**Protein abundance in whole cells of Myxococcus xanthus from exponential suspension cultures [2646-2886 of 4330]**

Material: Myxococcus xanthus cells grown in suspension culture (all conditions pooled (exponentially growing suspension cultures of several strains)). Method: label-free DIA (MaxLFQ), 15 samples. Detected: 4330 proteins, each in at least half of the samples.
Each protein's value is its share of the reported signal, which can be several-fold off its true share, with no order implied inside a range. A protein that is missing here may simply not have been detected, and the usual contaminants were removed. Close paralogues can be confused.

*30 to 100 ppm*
Gene	Description
alr	Alanine racemase
bioD	ATP-dependent dethiobiotin synthetase BioD
birA	Bifunctional ligase/repressor BirA
cheB1	Protein-glutamate methylesterase/protein-glutamine glutaminase 1
cobC	Alpha-ribazole-5'-phosphate phosphatase
crtI	Phytoene desaturase
cysH	Phosphoadenosine phosphosulfate reductase
cysI	Sulfite reductase [NADPH] hemoprotein beta-component
menC	o-succinylbenzoate synthase
metH	5-methyltetrahydrofolate--homocysteine methyltransferase
mfd	Transcription-repair-coupling factor
mreC	Cell shape-determining protein MreC
mrpB	Sigma-54 dependent DNA-binding response regulator MrpB
mutL	DNA mismatch repair protein MutL
mvaS	Hydroxymethylglutaryl-CoA synthase
MXAN_0026	Lipoprotein
MXAN_0057	Lipoprotein SmpA/OmlA domain-containing protein
MXAN_0090	Transcriptional regulator, TetR family
MXAN_0262	Acetyltransferase, GNAT family
MXAN_0621	B3/B4 tRNA-binding domain-containing protein
MXAN_0626	Aldehyde dehydrogenase
MXAN_0667	Efflux transporter, AcrB/AcrD/AcrF family, inner membrane component
MXAN_0713	Methyltransferase, CheR family
MXAN_0726	Response regulator
MXAN_0758	Uncharacterized protein
MXAN_0775	Putative membrane protein
MXAN_0935	Response regulator
MXAN_0950	Hydroxylase
MXAN_1335	Putative lipoprotein
MXAN_1341	Gluconate 2-dehydrogenase
MXAN_1407	Aminotransferase, classes I and II
MXAN_1621	Putative membrane protein
MXAN_1928	Putative lipoprotein
MXAN_1961	Tetratricopeptide repeat protein
MXAN_2025	DUF2914 domain-containing protein
MXAN_2062	LysM domain protein
MXAN_2069	DUF503 domain-containing protein
MXAN_2178	JAB domain-containing protein
MXAN_2319	UDP-phosphate N-acetylglucosaminyl 1-phosphate transferase
MXAN_2358	Decarboxylase, pyridoxal-dependent
MXAN_2436	Uncharacterized protein
MXAN_2605	Conserved domain protein
MXAN_2637	DUF3108 domain-containing protein
MXAN_2971	Uncharacterized protein
MXAN_3030	Smr domain protein
MXAN_3058	PBS lyase HEAT repeat-like domain protein
MXAN_3126	Putative arsenate reductase
MXAN_3280	Uncharacterized protein
MXAN_3285	Peptidase, S8A (Subtilisin) subfamily
MXAN_3392	Uncharacterized protein
MXAN_3396	Thioesterase
MXAN_3579	Putative lipoprotein
MXAN_3638	Peptidase, M19 family
MXAN_3679	HTH-type transcriptional regulator
MXAN_3825	Class I glutamine amidotransferase family protein
MXAN_3879	Sensory box sensor histidine kinase/response regulator
MXAN_4034	Transglycosylase SLT domain protein
MXAN_4066	Molybdopterin biosynthesis protein
MXAN_4109	DUF1552 domain-containing protein
MXAN_4183	Lipoprotein
MXAN_4214	Metallo-beta-lactamase family protein
MXAN_4463	Response regulator/GGDEF domain protein
MXAN_4465	Sensor histidine kinase/response rgulator
MXAN_4480	DNA-binding protein
MXAN_4594	Acetyltransferase, GNAT family
MXAN_4666	General secretion pathway protein E, N-terminal domain protein
MXAN_4712	Glycosyl transferase, group 1 family protein
MXAN_4717	Response regulator/DnaJ domain protein
MXAN_4835	Uncharacterized protein
MXAN_4984	Putative lipoprotein
MXAN_5090	Uncharacterized protein
MXAN_5098	Putative Ig domain protein
MXAN_5163	Putative deoxyguanosinetriphosphate triphosphohydrolase
MXAN_5184	Histidine kinase
MXAN_5255	YCII-related domain-containing protein
MXAN_5295	Collagen triple helix repeat protein
MXAN_5337	Putative lipoprotein
MXAN_5632	Putative lipoprotein
MXAN_5689	Putative lipoprotein
MXAN_5745	Hydrolase, alpha/beta fold family
MXAN_5810	Glycerophosphoryl diester phosphodiesterase family protein
MXAN_5880	Rhomboid family intramembrane serine protease
MXAN_5976	Putative serine/threonine protein kinase
MXAN_6233	Transcriptional regulator, ArsR family
MXAN_6451	Uncharacterized protein
MXAN_6486	Transcriptional regulator, MarR family
MXAN_6513	Hydrolase, NUDIX family
MXAN_6749	Bacterial Ig-like domain protein
MXAN_6766	ABC transporter, permease protein
MXAN_6918	Rrf2 family protein
MXAN_6920	Protozoan/cyanobacterial globin family protein
MXAN_6971	Histidine kinase
MXAN_7027	Histidine kinase
MXAN_7042	Cyclic nucleotide-binding domain protein
MXAN_7321	Transcriptional regulator, AfsR/DnrI/RedD family
MXAN_7447	Uncharacterized protein
MXAN_7448	Glycosyl transferase, group 2 family protein
nhaA1	Na(+)/H(+) antiporter NhaA 1
nrdR	Transcriptional repressor NrdR
nylA	6-aminohexanoate-cyclic-dimer hydrolase
phoB	Phosphate regulon transcriptional regulatory protein PhoB
rnr	Ribonuclease R
rpoE1	RNA polymerase sigma factor
smpB	SsrA-binding protein
sthA	NAD(P) transhydrogenase (B-specific)

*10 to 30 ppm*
Gene name	Description
ddpX	D-alanyl-D-alanine dipeptidase
dnaA	Chromosomal replication initiator protein DnaA
dut	Deoxyuridine 5'-triphosphate nucleotidohydrolase
lptD	LPS-assembly protein LptD
modA	Molybdate ABC transporter, periplasmic molybdate-binding protein
MXAN_0098	GmrSD restriction endonucleases N-terminal domain-containing protein
MXAN_0117	Serine/threonine kinase family protein
MXAN_0122	Putative GTP cyclohydrolase II
MXAN_0143	Cupin family protein
MXAN_0337	Protozoan/cyanobacterial globin family protein
MXAN_0353	Sigma-54 dependent transcriptional regulator, Fis family
MXAN_0438	MOSC domain protein
MXAN_0483	Oxidoreductase, 2-nitropropane dioxygenase family
MXAN_0666	Efflux transporter, RND family, MFP subunit
MXAN_0677	Putative lipoprotein
MXAN_0763	Response regulator
MXAN_0769	DUF4440 domain-containing protein
MXAN_0858	Heat shock protein, Hsp70 family
MXAN_0867	DUF4442 domain-containing protein
MXAN_0869	Triacylglycerol lipase
MXAN_0875	Uncharacterized protein
MXAN_0961	PilZ domain-containing protein
MXAN_1050	Lipoprotein
MXAN_1237	Acetyltransferase, GNAT family
MXAN_1285	Tryptophan halogenase
MXAN_1325	Putative lipoprotein
MXAN_1333	Calcium-binding protein
MXAN_1336	Putative lipoprotein
MXAN_1343	Putative lipoprotein
MXAN_1350	Histidine kinase
MXAN_1429	Response regulator receiver domain/DnaJ domain protein
MXAN_1466	Oxidoreductase, 2OG-Fe(II) oxygenase family
MXAN_1552	Response regulator
MXAN_1692	Endoribonuclease L-PSP family protein
MXAN_1917	Uncharacterized protein
MXAN_1921	Tetratricopeptide repeat protein
MXAN_1945	Polysaccharide deacetylase domain protein
MXAN_1969	Patatin-like phospholipase family protein
MXAN_2078	ABC transporter substrate-binding protein
MXAN_2107	Putative lipoprotein
MXAN_2162	Ankyrin repeat protein
MXAN_2305	TonB domain protein
MXAN_2416	RNA methyltransferase, TrmH family
MXAN_2452	Uncharacterized protein
MXAN_2453	Type III secretion low calcium response chaperone LcrH/SycD
MXAN_2591	Deoxynucleoside kinase family protein
MXAN_2631	Peptidase, M28 (Aminopeptidase S) family
MXAN_2664	Uncharacterized protein
MXAN_2717	Conserved domain protein
MXAN_2721	Uncharacterized protein
MXAN_2797	Conserved domain protein
MXAN_2806	Hydrolase, TatD family
MXAN_2845	YigZ family protein
MXAN_2944	Uncharacterized protein
MXAN_2977	Metallophosphoesterase
MXAN_3111	Peptidase MA-like domain-containing protein
MXAN_3116	RDD family protein
MXAN_3158	Uncharacterized protein
MXAN_3211	PatA-like N-terminal domain-containing protein
MXAN_3445	Uncharacterized protein
MXAN_3455	Sulfatase-modifying factor enzyme-like domain-containing protein
MXAN_3462	Polyketide synthase type I
MXAN_3619	Polyketide synthase type I
MXAN_3739	Methyltransferase, RsmB/NOP family
MXAN_3769	Hydrolase, NUDIX family
MXAN_3786	VWA domain-containing protein
MXAN_3833	ATP-dependent helicase, DEAD/DEAH box family
MXAN_3932	Polyketide synthase
MXAN_3988	FHA domain protein
MXAN_4040	Uncharacterized protein
MXAN_4158	Hydrolase, alpha/beta fold family
MXAN_4266	Oxidoreductase, zinc-binding dehydrogenase family
MXAN_4279	Putative helicase
MXAN_4355	YceI-like family protein
MXAN_4365	Transporter, outer membrane receptor (OMR) family
MXAN_4370	NAD dependent epimerase/dehydratase family protein
MXAN_4410	Cephalosporin hydroxylase family protein
MXAN_4423	Predicted DNA-binding protein ribbon-helix-helix domain-containing protein
MXAN_4583	Hydrolase, alpha/beta fold family
MXAN_4603	Radical SAM domain protein
MXAN_4715	PHP domain protein
MXAN_4780	Phosphoglycerate mutase family protein
MXAN_4903	Putative transporter
MXAN_4905	Putative polyglutamate synthase CapA
MXAN_4919	Cytochrome P450 family protein
MXAN_4954	Putative DNA-binding domain-containing protein
MXAN_5017	Putative phosphomevalonate kinase
MXAN_5045	Serine/threonine kinase family protein
MXAN_5134	MutS domain protein
MXAN_5314	Histidine kinase
MXAN_5332	Glycosyl transferase, group 1
MXAN_5694	Gamma-glutamylcyclotransferase
MXAN_5755	TonB family protein
MXAN_5966	DUF350 domain-containing protein
MXAN_5987	Uncharacterized protein
MXAN_6112	HAD-superfamily hydrolase, subfamily IA, variant 3
MXAN_6198	Uncharacterized protein
MXAN_6199	Putative proline racemase
MXAN_6260	SWIM zinc finger domain protein
MXAN_6298	GAF domain protein
MXAN_6314	YdjC-like protein
MXAN_6342	Uncharacterized protein
MXAN_6387	AB hydrolase-1 domain-containing protein
MXAN_6435	Peptidase, M48 family
MXAN_6536	Antioxidant, AhpC/Tsa family
MXAN_6577	Putative lipoprotein
MXAN_6595	TPR domain protein
MXAN_6654	DUF4336 domain-containing protein
MXAN_6669	Putative serine/threonine protein kinase
MXAN_6670	Uncharacterized protein
MXAN_6690	Circadian phase modifier CpmA-like protein
MXAN_6721	Putative lipoprotein
MXAN_6782	Selenoprotein
MXAN_6826	Putative sodium ABC transporter, permease protein
MXAN_6879	Oxidoreductase, short chain dehydrogenase/reductase family
MXAN_6910	Uncharacterized protein
MXAN_6980	DNA-binding response regulator, Fis family
MXAN_7168	Uncharacterized protein
MXAN_7187	Glycosyl transferase, group 1 family protein
MXAN_7206	Sensor histidine kinase/response regulator
MXAN_7226	ABC transporter, ATP-binding protein
MXAN_7251	Serine/threonine protein kinase
MXAN_7349	Uncharacterized protein
MXAN_7362	Response regulator/GGDEF domain protein
MXAN_7369	DNA-binding protein
MXAN_7396	Response regulator/adenylate cyclase
phoP3	DNA-binding response regulator PhoP3
pilR2	PilR2
ribA	GTP cyclohydrolase-2
rsmI	Ribosomal RNA small subunit methyltransferase I
sasR	Sigma-54 dependent DNA-binding response regulator SasR
snorO	Nogalamycin resistance protein SnorO
spoVG	Putative septation protein SpoVG
tam	Trans-aconitate methyltransferase
ttcA	tRNA-cytidine(32) 2-sulfurtransferase
uvrA	UvrABC system protein A